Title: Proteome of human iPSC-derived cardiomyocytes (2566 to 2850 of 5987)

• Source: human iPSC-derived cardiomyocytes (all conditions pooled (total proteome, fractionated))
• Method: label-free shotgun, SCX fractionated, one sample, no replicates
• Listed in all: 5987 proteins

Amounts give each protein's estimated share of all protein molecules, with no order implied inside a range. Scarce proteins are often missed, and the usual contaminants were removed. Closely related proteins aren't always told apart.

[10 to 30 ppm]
Angio-associated migratory cell protein (AAMP); Phosphatidylserine lipase ABHD16A (ABHD16A); BRISC complex subunit Abraxas 2 (ABRAXAS2); ATP-citrate synthase (ACLY); Hydroxyacid-oxoacid transhydrogenase, mitochondrial (ADHFE1); Activity-dependent neuroprotector homeobox protein (ADNP); Arf-GAP domain and FG repeat-containing protein 1 (AGFG1); 1-acyl-sn-glycerol-3-phosphate acyltransferase delta (AGPAT4); A-kinase anchor protein 8 (AKAP8); AP-1 complex subunit mu-1 (AP1M1); AP-3 complex subunit beta-1 (AP3B1); AP-3 complex subunit delta-1 (AP3D1); AP-4 complex subunit beta-1 (AP4B1); AT-rich interactive domain-containing protein 1A (ARID1A); Armadillo repeat-containing protein 8 (ARMC8); Actin-related protein 2/3 complex subunit 1B (ARPC1B); Set1/Ash2 histone methyltransferase complex subunit ASH2 (ASH2L); Argininosuccinate lyase (ASL).
Endoplasmic reticulum transmembrane helix translocase (ATP13A1); Sodium/potassium-transporting ATPase subunit beta-2 (ATP1B2); V-type proton ATPase subunit C 1 (ATP6V1C1); V-type proton ATPase subunit H (ATP6V1H); Ataxin-2-like protein (ATXN2L); Beta-1,3-glucosyltransferase (B3GLCT); BRISC and BRCA1-A complex member 2 (BABAM2); Myc box-dependent-interacting protein 1 (BIN1); Bone morphogenetic protein 5 (BMP5); Golgi-resident adenosine 3',5'-bisphosphate 3'-phosphatase (BPNT2); Bromodomain-containing protein 4 (BRD4); Bromodomain-containing protein 7 (BRD7); Ribosome biogenesis protein BRX1 homolog (BRIX1); eIF5-mimic protein 2 (BZW1); UPF0729 protein C18orf32 (C18orf32); Complement C3 (C3); Uncharacterized protein C6orf15 (C6orf15); Calcium-binding protein 39 (CAB39).
Voltage-dependent L-type calcium channel subunit beta-3 (CACNB3); Calcium/calmodulin-dependent protein kinase type II subunit beta (CAMK2B); Calpain-12 (CAPN12); Cas scaffolding protein family member 4 (CASS4); Carbonyl reductase [NADPH] 1 (CBR1); Coiled-coil domain-containing protein 12 (CCDC12); Coiled-coil domain-containing protein 127 (CCDC127); CD99; CD99 antigen-like protein 2 (CD99L2); Cell division control protein 45 homolog (CDC45); Centrosomal protein of 170 kDa (CEP170); Ceramide synthase 2 (CERS2); Ceramide synthase 6 (CERS6); Cilia- and flagella-associated protein 119 (CFAP119); Calcium homeostasis endoplasmic reticulum protein (CHERP); CLIP-associating protein 1 (CLASP1); Lipid scramblase CLPTM1L (CLPTM1L); Collagen alpha-2(IV) chain (COL4A2).
Collagen alpha-2(IX) chain (COL9A2); Coatomer subunit gamma-2 (COPG2); Cleavage and polyadenylation specificity factor subunit 2 (CPSF2); Cleavage and polyadenylation specificity factor subunit 3 (CPSF3); Cleavage and polyadenylation specificity factor subunit 4 (CPSF4); Cellular retinoic acid-binding protein 1 (CRABP1); Protein disulfide isomerase CRELD1 (CRELD1); Tyrosine-protein kinase CSK (CSK); Cullin-4A (CUL4A); DDB1- and CUL4-associated factor 7 (DCAF7); ATP-dependent RNA helicase DDX42 (DDX42); DNA fragmentation factor subunit alpha (DFFA); Dehydrogenase/reductase SDR family member 1 (DHRS1); Dehydrogenase/reductase SDR family member 7B (DHRS7B); ATP-dependent RNA helicase DHX30 (DHX30); DnaJ homolog subfamily C member 3 (DNAJC3); DnaJ homolog subfamily C member 5 (DNAJC5); DnaJ homolog subfamily C member 7 (DNAJC7).
Desmocollin-2 (DSC2); Nondiscriminating glutamyl-tRNA synthetase EARS2, mitochondrial (EARS2); Proteasome adapter and scaffold protein ECM29 (ECPAS); Eukaryotic translation initiation factor 1b (EIF1B); Eukaryotic translation initiation factor 2A (EIF2A); Translation initiation factor eIF2B subunit gamma (EIF2B3); Eukaryotic translation initiation factor 4E type 2 (EIF4E2); Very long chain fatty acid elongase 1 (ELOVL1); Ephrin type-A receptor 2 (EPHA2); Epoxide hydrolase 1 (EPHX1); Exocyst complex component 4 (EXOC4); Exocyst complex component 6B (EXOC6B); Exosome complex component RRP41 (EXOSC4); Exosome complex component MTR3 (EXOSC6); Acyl-CoA 6-desaturase (FADS2); Soluble lamin-associated protein of 75 kDa (FAM169A); Protein FAM210A (FAM210A); FAD synthase (FLAD1).
Fructosamine-3-kinase (FN3K); UDP-glucose 4-epimerase (GALE); N-acetylgalactosamine-6-sulfatase (GALNS); Trifunctional purine biosynthetic protein adenosine-3 (GART); Guanine nucleotide-binding protein G(I)/G(S)/G(O) subunit gamma-7 (GNG7); Guanine nucleotide-binding protein-like 3 (GNL3); Glucosamine-6-phosphate deaminase 1 (GNPDA1); Golgi membrane protein 1 (GOLM1); Glycerol-3-phosphate dehydrogenase 1-like protein (GPD1L); Glutathione S-transferase Mu 4 (GSTM4/GSTM1); GTP-binding protein 1 (GTPBP1); Histone H1.4 (H1-4); Protein HEXIM1 (HEXIM1); Porphobilinogen deaminase (HMBS); Hydroxymethylglutaryl-CoA lyase, mitochondrial (HMGCL); 3-hydroxy-3-methylglutaryl-coenzyme A reductase (HMGCR); Heparan sulfate 2-O-sulfotransferase 1 (HS2ST1); Heat shock protein beta-3 (HSPB3).
Hydroxyacyl-thioester dehydratase type 2, mitochondrial (HTD2); Inhibitor of nuclear factor kappa-B kinase-interacting protein (IKBIP); Inhibitor of growth protein 4 (ING4); Inositol polyphosphate 4-phosphatase type II (INPP4B); Probable E3 ubiquitin-protein ligase IRF2BPL (IRF2BPL); Iron-sulfur cluster assembly 1 homolog, mitochondrial (ISCA1); Iron-sulfur cluster assembly enzyme ISCU (ISCU); Integrin alpha-5 (ITGA5); Protein IWS1 homolog (IWS1); Jupiter microtubule associated homolog 1 (JPT1); Kinase D-interacting substrate of 220 kDa (KIDINS220); Kelch-like protein 41 (KLHL41); L-2-hydroxyglutarate dehydrogenase, mitochondrial (L2HGDH); Laminin subunit alpha-2 (LAMA2); LanC-like protein 2 (LANCL2); Galectin-3-binding protein (LGALS3BP); Lysophospholipid acyltransferase LPCAT4 (LPCAT4); Protein LSM14 homolog A (LSM14A).
U6 snRNA-associated Sm-like protein LSm7 (LSM7); Putative RNA-binding protein Luc7-like 2 (LUC7L2); Cell growth-regulating nucleolar protein (LYAR); Lysophospholipase-like protein 1 (LYPLAL1); Protein LZIC (LZIC); Dual specificity mitogen-activated protein kinase kinase 4 (MAP2K4); MAP3K7 C-terminal-like protein (MAP3K7CL); MAP kinase-activated protein kinase 2 (MAPKAPK2); Malonyl-CoA-acyl carrier protein transacylase, mitochondrial (MCAT); Myocyte-specific enhancer factor 2A (MEF2A); Methionine aminopeptidase 2 (METAP2); Microfibrillar-associated protein 1 (MFAP1); Transport and Golgi organization protein 1 homolog (MIA3); E3 ubiquitin-protein ligase Midline-1 (MID1); Mitochondrial intermediate peptidase (MIPEP); ER membrane protein complex subunit 5 (MMGT1); Mortality factor 4-like protein 1 (MORF4L1); rRNA methyltransferase 3, mitochondrial (MRM3).
Myb-related protein A (MYBL1); Myosin light chain 6B (MYL6B); N-alpha-acetyltransferase 15, NatA auxiliary subunit (NAA15); N-alpha-acetyltransferase 50 (NAA50); Alpha-N-acetylgalactosaminidase (NAGA); Gamma-soluble NSF attachment protein (NAPG); Neurocalcin-delta (NCALD); Protein NDNF (NDNF); Protein arginine methyltransferase NDUFAF7, mitochondrial (NDUFAF7); NADH dehydrogenase [ubiquinone] flavoprotein 3, mitochondrial (NDUFV3); Nuclear factor 1 C-type (NFIC); NHL repeat-containing protein 2 (NHLRC2); Protein NLRC5 (NLRC5); Nucleolar protein 16 (NOP16); Nephronectin (NPNT); Atrial natriuretic peptide receptor 2 (NPR2); Bis(5'-nucleosyl)-tetraphosphatase [asymmetrical] (NUDT2); FMR1-interacting protein NUFIP1 (NUFIP1).
Nuclear pore complex protein Nup107 (NUP107); Nuclear pore complex protein Nup205 (NUP205); Nucleoporin p54 (NUP54); Nucleoporin p58/p45 (NUP58); Nuclear pore complex protein Nup85 (NUP85); Mimecan (OGN); 4'-phosphopantetheine phosphatase (PANK4); Probable proline--tRNA ligase, mitochondrial (PARS2); Ethanolamine-phosphate cytidylyltransferase (PCYT2); Rod cGMP-specific 3',5'-cyclic phosphodiesterase subunit alpha (PDE6A/PDE6B); PDZ and LIM domain protein 4 (PDLIM4); Phosphatidylinositol transfer protein beta isoform (PITPNB); Phosphomannomutase 2 (PMM2); Bifunctional polynucleotide phosphatase/kinase (PNKP); Protein O-glucosyltransferase 1 (POGLUT1); Pogo transposable element with ZNF domain (POGZ); DNA-directed RNA polymerases I and III subunit RPAC2 (POLR1D); DNA-directed RNA polymerase II subunit RPB2 (POLR2B).
DNA-directed RNA polymerase II subunit RPB4 (POLR2D); DNA-directed RNA polymerase II subunit RPB9 (POLR2I); Peptidyl-prolyl cis-trans isomerase G (PPIG); Protein phosphatase 1B (PPM1B); Protein phosphatase methylesterase 1 (PPME1); Protein phosphatase 1 regulatory subunit 3A (PPP1R3A); Serine/threonine-protein phosphatase 4 catalytic subunit (PPP4C); 5'-AMP-activated protein kinase subunit gamma-2 (PRKAG2); Serine/threonine-protein kinase PRP4 homolog (PRP4K); U4/U6 small nuclear ribonucleoprotein Prp3 (PRPF3); Pre-mRNA-splicing factor 38A (PRPF38A); Prosaposin (PSAP); Phosphoserine aminotransferase (PSAT1); 26S proteasome non-ATPase regulatory subunit 10 (PSMD10); Inactive tyrosine-protein kinase 7 (PTK7); Tyrosine-protein phosphatase non-receptor type 1 (PTPN1); Tyrosine-protein phosphatase non-receptor type 11 (PTPN11); Tyrosine-protein phosphatase non-receptor type 20 (PTPN20).
Peptidyl-tRNA hydrolase 2, mitochondrial (PTRH2); Paxillin (PXN); Protein preY, mitochondrial (PYURF); Ras-related protein Rab-2B (RAB2B); Rab-like protein 3 (RABL3); E3 SUMO-protein ligase RanBP2 (RANBP2); Ras-related protein Rap-2b (RAP2B); RNA-binding protein 10 (RBM10); RNA-binding protein 12B (RBM12B); Pre-mRNA-splicing factor RBM22 (RBM22); RNA-binding protein 5 (RBM5); Retinol dehydrogenase 10 (RDH10); Replication factor C subunit 4 (RFC4); Replication factor C subunit 5 (RFC5); RAB7A-interacting MON1-CCZ1 complex subunit 1 (RIMOC1); Remodeling and spacing factor 1 (RSF1); RNA 3'-terminal phosphate cyclase (RTCA); Protein SCO2 homolog, mitochondrial (SCO2).
Protein scribble homolog (SCRIB); Stromal cell-derived factor 2 (SDF2); Protein transport protein Sec23B (SEC23B); Selenoprotein F (SELENOF); Sideroflexin-4 (SFXN4); N-sulphoglucosamine sulphohydrolase (SGSH); NAD-dependent protein deacylase sirtuin-5, mitochondrial (SIRT5); Solute carrier family 12 member 4 (SLC12A4); Neutral amino acid transporter B(0) (SLC1A5); Sodium-dependent phosphate transporter 2 (SLC20A2); Mitochondrial ornithine transporter 1 (SLC25A15); Mitochondrial outer membrane protein SLC25A46 (SLC25A46); Zinc transporter ZIP6 (SLC39A6); SAFB-like transcription modulator (SLTM); Mothers against decapentaplegic homolog 3 (SMAD3); SNARE-associated protein Snapin (SNAPIN); Vacuolar-sorting protein SNF8 (SNF8); Sorting nexin-18 (SNX18).
Spermatogenesis-associated protein 20 (SPATA20); Uncharacterized protein SPEM2 (SPEM2); Mitochondrial inner membrane m-AAA protease component paraplegin (SPG7); Secreted phosphoprotein 24 (SPP2); Splicing regulatory glutamine/lysine-rich protein 1 (SREK1); Signal recognition particle 19 kDa protein (SRP19); SRSF protein kinase 2 (SRPK2); STARD3 N-terminal-like protein (STARD3NL); Syntaxin-16 (STX16); Syntaxin-4 (STX4); Syntaxin-5 (STX5); Inactive C-alpha-formylglycine-generating enzyme 2 (SUMF2); Ras/Rap GTPase-activating protein SynGAP (SYNGAP1); Synaptopodin (SYNPO); Tubulin-specific chaperone D (TBCD); F-box-like/WD repeat-containing protein TBL1XR1 (TBL1XR1); Thrombospondin-4 (THBS4); Protein THEM6 (THEM6).
THO complex subunit 2 (THOC2); THO complex subunit 6 (THOC6); Mitochondrial import inner membrane translocase subunit Tim10 B (TIMM10B); Mitochondrial import inner membrane translocase subunit Tim17-B (TIMM17B); Transmembrane protein 222 (TMEM222); Transmembrane protein 263 (TMEM263); Cell cycle control protein 50A (TMEM30A); Trimeric intracellular cation channel type B (TMEM38B); Tenascin (TNC); Mitochondrial import receptor subunit TOM5 homolog (TOMM5); EKC/KEOPS complex subunit TP53RK (TP53RK); CCA tRNA nucleotidyltransferase 1, mitochondrial (TRNT1); tRNA 2'-phosphotransferase 1 (TRPT1); Tubulin--tyrosine ligase-like protein 12 (TTLL12); Ubiquitin-like modifier-activating enzyme 6 (UBA6); Ubiquitin-conjugating enzyme E2 A (UBE2A); Ubiquitin-conjugating enzyme E2 D4 (UBE2D4/UBE2D1); Ubiquitin-conjugating enzyme E2 G2 (UBE2G2).
Ubiquitin-protein ligase E3A (UBE3A); Ubiquitin carboxyl-terminal hydrolase 9X (USP9X); Protein VAC14 homolog (VAC14); Vesicle transport through interaction with t-SNAREs homolog 1B (VTI1B); von Willebrand factor D and EGF domain-containing protein (VWDE); Tryptophan--tRNA ligase, mitochondrial (WARS2); WD repeat-containing protein 47 (WDR47); WD repeat-containing protein 82 (WDR82); DNA repair protein XRCC1 (XRCC1); YLP motif-containing protein 1 (YLPM1); YTH domain-containing family protein 2 (YTHDF2); Zinc finger protein 14 (ZNF14); Zinc finger protein 579 (ZNF579); Zinc finger protein 638 (ZNF638); Protein zyg-11 homolog A (ZYG11A).